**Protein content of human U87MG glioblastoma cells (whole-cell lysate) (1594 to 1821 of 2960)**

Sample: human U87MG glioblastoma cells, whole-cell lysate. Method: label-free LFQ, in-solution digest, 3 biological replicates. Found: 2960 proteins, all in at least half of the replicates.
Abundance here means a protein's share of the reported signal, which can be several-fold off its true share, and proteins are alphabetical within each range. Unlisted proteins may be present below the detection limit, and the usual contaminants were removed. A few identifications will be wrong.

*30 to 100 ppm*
symbol	accession	protein name
AARS2	Q5JTZ9	Alanine--tRNA ligase, mitochondrial
ABCF3	Q9NUQ8	ATP-binding cassette sub-family F member 3
ACAA2	P42765	3-ketoacyl-CoA thiolase, mitochondrial
ACADM	P11310	Medium-chain specific acyl-CoA dehydrogenase, mitochondrial
ACOT2	P49753	Acyl-coenzyme A thioesterase 2, mitochondrial
ADK	P55263	Adenosine kinase
ADPRS	Q9NX46	ADP-ribosylhydrolase ARH3
AKR1C3	P42330	Aldo-keto reductase family 1 member C3
ALDH3B1	P43353	Aldehyde dehydrogenase family 3 member B1
AMDHD2	Q9Y303	N-acetylglucosamine-6-phosphate deacetylase
ANK2	Q01484	Ankyrin-2
AP1B1	Q10567	AP-1 complex subunit beta-1
AP2S1	P53680	AP-2 complex subunit sigma
AP3S1	Q92572	AP-3 complex subunit sigma-1
API5	Q9BZZ5	Apoptosis inhibitor 5
ARFGEF2	Q9Y6D5	Brefeldin A-inhibited guanine nucleotide-exchange protein 2
ARMCX3	Q9UH62	Armadillo repeat-containing X-linked protein 3
ASL	P04424	Argininosuccinate lyase
ATG7	O95352	Ubiquitin-like modifier-activating enzyme ATG7
ATP2B4	P23634	Plasma membrane calcium-transporting ATPase 4
ATP6V0D1	P61421	V-type proton ATPase subunit d 1
ATP6V1H	Q9UI12	V-type proton ATPase subunit H
ATXN10	Q9UBB4	Ataxin-10
BABAM2	Q9NXR7	BRISC and BRCA1-A complex member 2
BAG2	O95816	BAG family molecular chaperone regulator 2
CCDC50	Q8IVM0	Coiled-coil domain-containing protein 50
CDC5L	Q99459	Cell division cycle 5-like protein
CDK5	Q00535	Cyclin-dependent kinase 5
CISD2	Q8N5K1	CDGSH iron-sulfur domain-containing protein 2
CLU	P10909	Clusterin
CLUH	O75153	Clustered mitochondria protein homolog
CMAS	Q8NFW8	N-acylneuraminate cytidylyltransferase
CNPY3	Q9BT09	Protein canopy homolog 3
COA6	Q5JTJ3	Cytochrome c oxidase assembly factor 6 homolog
COPS7A	Q9UBW8	COP9 signalosome complex subunit 7a
COX20	Q5RI15	Cytochrome c oxidase assembly protein COX20, mitochondrial
COX6C	P09669	Cytochrome c oxidase subunit 6C
CPSF7	Q8N684	Cleavage and polyadenylation specificity factor subunit 7
CRAT	P43155	Carnitine O-acetyltransferase
CRYBG1	Q9Y4K1	Beta/gamma crystallin domain-containing protein 1
CSPG4	Q6UVK1	Chondroitin sulfate proteoglycan 4
CTNNBL1	Q8WYA6	Beta-catenin-like protein 1
CYRIB	Q9NUQ9	CYFIP-related Rac1 interactor B
DAP3	P51398	Small ribosomal subunit protein mS29
DAZAP1	Q96EP5	DAZ-associated protein 1
DCTN4	Q9UJW0	Dynactin subunit 4
DDAH2	O95865	Putative hydrolase DDAH2
DEK	P35659	Protein DEK
DHX30	Q7L2E3	ATP-dependent RNA helicase DHX30
DIAPH1	O60610	Protein diaphanous homolog 1
DLG1	Q12959	Disks large homolog 1
DNAAF5	Q86Y56	Dynein axonemal assembly factor 5
DNAJC7	Q99615	DnaJ homolog subfamily C member 7
DUT	P33316	Deoxyuridine 5'-triphosphate nucleotidohydrolase, mitochondrial
DYNC1LI1	Q9Y6G9	Cytoplasmic dynein 1 light intermediate chain 1
DYNLL2	Q96FJ2	Dynein light chain 2, cytoplasmic
DYNLT1	P63172	Dynein light chain Tctex-type 1
ECI2	O75521	Enoyl-CoA delta isomerase 2
ELMO1	Q92556	Engulfment and cell motility protein 1
EML2	O95834	Echinoderm microtubule-associated protein-like 2
ERC1	Q8IUD2	ELKS/Rab6-interacting/CAST family member 1
ESYT2	A0FGR8	Extended synaptotagmin-2
EXOC5	O00471	Exocyst complex component 5
FAM162A	Q96A26	Protein FAM162A
FAM3C	Q92520	Protein FAM3C
FAM50A	Q14320	Protein FAM50A
FAM91A1	Q658Y4	Protein FAM91A1
FECH	P22830	Ferrochelatase, mitochondrial
FERMT2	Q96AC1	Fermitin family homolog 2
FHL2	Q14192	Four and a half LIM domains protein 2
FKBP15	Q5T1M5	FK506-binding protein 15
FTSJ3	Q8IY81	pre-rRNA 2'-O-ribose RNA methyltransferase FTSJ3
GADD45GIP1	Q8TAE8	Large ribosomal subunit protein mL64
GATD1	Q8NB37	Glutamine amidotransferase-like class 1 domain-containing protein 1
GLRX5	Q86SX6	Glutaredoxin-related protein 5, mitochondrial
GLS	O94925	Glutaminase kidney isoform, mitochondrial
GNG10/DNAJC25	P50151	Guanine nucleotide-binding protein G(I)/G(S)/G(O) subunit gamma-10
GSR	P00390	Glutathione reductase, mitochondrial
GTPBP4	Q9BZE4	GTP-binding protein 4
HAGH	Q16775	Hydroxyacylglutathione hydrolase, mitochondrial
HDHD2	Q9H0R4	Haloacid dehalogenase-like hydrolase domain-containing protein 2
HGH1	Q9BTY7	Protein HGH1 homolog
HLA-C	P10321	HLA class I histocompatibility antigen, C alpha chain
HLA-DRA	P01903	HLA class II histocompatibility antigen, DR alpha chain
HMGCL	P35914	Hydroxymethylglutaryl-CoA lyase, mitochondrial
HRAS	P01112	GTPase HRas
HSPA4L	O95757	Heat shock 70 kDa protein 4L
IAH1	Q2TAA2	Isoamyl acetate-hydrolyzing esterase 1 homolog
IDE	P14735	Insulin-degrading enzyme
IGFBP6	P24592	Insulin-like growth factor-binding protein 6
IPO9	Q96P70	Importin-9
IRGQ	Q8WZA9	Immunity-related GTPase family Q protein
IST1	P53990	IST1 homolog
IVD	P26440	Isovaleryl-CoA dehydrogenase, mitochondrial
KANK2	Q63ZY3	KN motif and ankyrin repeat domain-containing protein 2
LACTB	P83111	Serine beta-lactamase-like protein LACTB, mitochondrial
LAMC1	P11047	Laminin subunit gamma-1
LCP1	P13796	Plastin-2
LLGL1	Q15334	Lethal(2) giant larvae protein homolog 1
LSM4	Q9Y4Z0	U6 snRNA-associated Sm-like protein LSm4
LYPLA1	O75608	Acyl-protein thioesterase 1
MBNL1	Q9NR56	Muscleblind-like protein 1
MCCC1	Q96RQ3	Methylcrotonoyl-CoA carboxylase subunit alpha, mitochondrial
MCM4	P33991	DNA replication licensing factor MCM4
METAP1	P53582	Methionine aminopeptidase 1
MME	P08473	Neprilysin
MON2	Q7Z3U7	Protein MON2 homolog
MPST	P25325	3-mercaptopyruvate sulfurtransferase
MRPL1	Q9BYD6	Large ribosomal subunit protein uL1m
MRPL10	Q7Z7H8	Large ribosomal subunit protein uL10m
MRPL11	Q9Y3B7	Large ribosomal subunit protein uL11m
MRPL15	Q9P015	Large ribosomal subunit protein uL15m
MRPL19	P49406	Large ribosomal subunit protein bL19m
MRPL37	Q9BZE1	Large ribosomal subunit protein mL37
MRPL38	Q96DV4	Large ribosomal subunit protein mL38
MRPL39	Q9NYK5	Large ribosomal subunit protein mL39
MRPL49	Q13405	Large ribosomal subunit protein mL49
MRPS7	Q9Y2R9	Small ribosomal subunit protein uS7m
MSTO1	Q9BUK6	Protein misato homolog 1
MVD	P53602	Diphosphomevalonate decarboxylase
MYO1E	Q12965	Unconventional myosin-Ie
MYO5A	Q9Y4I1	Unconventional myosin-Va
MYO6	Q9UM54	Unconventional myosin-VI
NAE1	Q13564	NEDD8-activating enzyme E1 regulatory subunit
NAXE	Q8NCW5	NAD(P)H-hydrate epimerase
NCDN	Q9UBB6	Neurochondrin
NDUFS7	O75251	NADH dehydrogenase [ubiquinone] iron-sulfur protein 7, mitochondrial
NFS1	Q9Y697	Cysteine desulfurase
NIF3L1	Q9GZT8	NIF3-like protein 1
NIT1	Q86X76	Deaminated glutathione amidase
NMD3	Q96D46	60S ribosomal export protein NMD3
NPM3	O75607	Nucleoplasmin-3
NT5C2	P49902	Cytosolic purine 5'-nucleotidase
NUBP2	Q9Y5Y2	Cytosolic Fe-S cluster assembly factor NUBP2
NUP133	Q8WUM0	Nuclear pore complex protein Nup133
NUP160	Q12769	Nuclear pore complex protein Nup160
NUP62	P37198	Nuclear pore glycoprotein p62
OGT	O15294	UDP-N-acetylglucosamine--peptide N-acetylglucosaminyltransferase 110 kDa subunit
OSBPL1A	Q9BXW6	Oxysterol-binding protein-related protein 1
P4HA1	P13674	Prolyl 4-hydroxylase subunit alpha-1
PABPN1	Q86U42	Polyadenylate-binding protein 2
PAIP1	Q9H074	Polyadenylate-binding protein-interacting protein 1
PAPSS1	O43252	Bifunctional 3'-phosphoadenosine 5'-phosphosulfate synthase 1
PARVA	Q9NVD7	Alpha-parvin
PCBD1	P61457	Pterin-4-alpha-carbinolamine dehydratase
PCM1	Q15154	Pericentriolar material 1 protein
PEF1	Q9UBV8	Peflin
PGM3	O95394	Phosphoacetylglucosamine mutase
PHF5A	Q7RTV0	PHD finger-like domain-containing protein 5A
PIR	O00625	Pirin
PITPNB	P48739	Phosphatidylinositol transfer protein beta isoform
PLBD2	Q8NHP8	Putative phospholipase B-like 2
PNKP	Q96T60	Bifunctional polynucleotide phosphatase/kinase
PNN	Q9H307	Pinin
PNPT1	Q8TCS8	Polyribonucleotide nucleotidyltransferase 1, mitochondrial
PPAT	Q06203	Amidophosphoribosyltransferase
PPFIBP1	Q86W92	Liprin-beta-1
PPID	Q08752	Peptidyl-prolyl cis-trans isomerase D
PPIL3	Q9H2H8	Peptidyl-prolyl cis-trans isomerase-like 3
PPP1R12A	O14974	Protein phosphatase 1 regulatory subunit 12A
PRKAA1	Q13131	5'-AMP-activated protein kinase catalytic subunit alpha-1
PROCR	Q9UNN8	Endothelial protein C receptor
PRPF6	O94906	Pre-mRNA-processing factor 6
PRRC2A	P48634	Protein PRRC2A
PTGR1	Q14914	Prostaglandin reductase 1
PTPN1	P18031	Tyrosine-protein phosphatase non-receptor type 1
PTPN11	Q06124	Tyrosine-protein phosphatase non-receptor type 11
PYCR1	P32322	Pyrroline-5-carboxylate reductase 1, mitochondrial
Q6ZSR9	Q6ZSR9	Uncharacterized protein FLJ45252
QTRT1	Q9BXR0	Queuine tRNA-ribosyltransferase catalytic subunit 1
RAB3GAP1	Q15042	Rab3 GTPase-activating protein catalytic subunit
RAB3GAP2	Q9H2M9	Rab3 GTPase-activating protein non-catalytic subunit
RANBP2	P49792	E3 SUMO-protein ligase RanBP2
RBM10	P98175	RNA-binding protein 10
RBPMS	Q93062	RNA-binding protein with multiple splicing
RCC2	Q9P258	Protein RCC2
REEP5	Q00765	Receptor expression-enhancing protein 5
RELCH	Q9P260	RAB11-binding protein RELCH
REXO2	Q9Y3B8	Oligoribonuclease, mitochondrial
RIC8A	Q9NPQ8	Chaperone Ric-8A
RNF213	Q63HN8	E3 ubiquitin-protein ligase RNF213
RRAS	P10301	Ras-related protein R-Ras
RRP9	O43818	U3 small nucleolar RNA-interacting protein 2
SAR1B	Q9Y6B6	Small COPII coat GTPase SAR1B
SARS2	Q9NP81	Serine--tRNA ligase, mitochondrial
SBDS	Q9Y3A5	Ribosome maturation protein SBDS
SCRIB	Q14160	Protein scribble homolog
SDSL	Q96GA7	Serine dehydratase-like
SEC24B	O95487	Protein transport protein Sec24B
SH3PXD2B	A1X283	SH3 and PX domain-containing protein 2B
SLC25A10	Q9UBX3	Mitochondrial dicarboxylate carrier
SLC25A22	Q9H936	Mitochondrial glutamate carrier 1
SMC2	O95347	Structural maintenance of chromosomes protein 2
SMC3	Q9UQE7	Structural maintenance of chromosomes protein 3
SNRPA1	P09661	U2 small nuclear ribonucleoprotein A'
SNTB1	Q13884	Beta-1-syntrophin
SNTB2	Q13425	Beta-2-syntrophin
SNX9	Q9Y5X1	Sorting nexin-9
SPCS3	P61009	Signal peptidase complex subunit 3
SSRP1	Q08945	FACT complex subunit SSRP1
STX4	Q12846	Syntaxin-4
STXBP3	O00186	Syntaxin-binding protein 3
SUCLA2	Q9P2R7	Succinate--CoA ligase [ADP-forming] subunit beta, mitochondrial
SUN2	Q9UH99	SUN domain-containing protein 2
SUPT16H	Q9Y5B9	FACT complex subunit SPT16
SUPV3L1	Q8IYB8	ATP-dependent RNA helicase SUPV3L1, mitochondrial
TARS2	Q9BW92	Threonine--tRNA ligase, mitochondrial
THOC2	Q8NI27	THO complex subunit 2
TIGAR	Q9NQ88	Fructose-2,6-bisphosphatase TIGAR
TMEM214	Q6NUQ4	Transmembrane protein 214
TOP2B	Q02880	DNA topoisomerase 2-beta
TOR1AIP1	Q5JTV8	Torsin-1A-interacting protein 1
TRIP10	Q15642	Cdc42-interacting protein 4
TRIP11	Q15643	Thyroid receptor-interacting protein 11
TRIP13	Q15645	Pachytene checkpoint protein 2 homolog
TSR1	Q2NL82	Pre-rRNA-processing protein TSR1 homolog
UBA3	Q8TBC4	NEDD8-activating enzyme E1 catalytic subunit
UBE2O	Q9C0C9	(E3-independent) E2 ubiquitin-conjugating enzyme
UBQLN4	Q9NRR5	Ubiquilin-4
USP10	Q14694	Ubiquitin carboxyl-terminal hydrolase 10
USP39	Q53GS9	Ubiquitin carboxyl-terminal hydrolase 39
VAT1L	Q9HCJ6	Synaptic vesicle membrane protein VAT-1 homolog-like
VPS35L	Q7Z3J2	VPS35 endosomal protein-sorting factor-like
VPS4B	O75351	Vacuolar protein sorting-associated protein 4B
VTA1	Q9NP79	Vacuolar protein sorting-associated protein VTA1 homolog
WASH3P/WASH2P/WASHC1	C4AMC7	Putative WAS protein family homolog 3
XRN2	Q9H0D6	5'-3' exoribonuclease 2
ZNRD2	O60232	Protein ZNRD2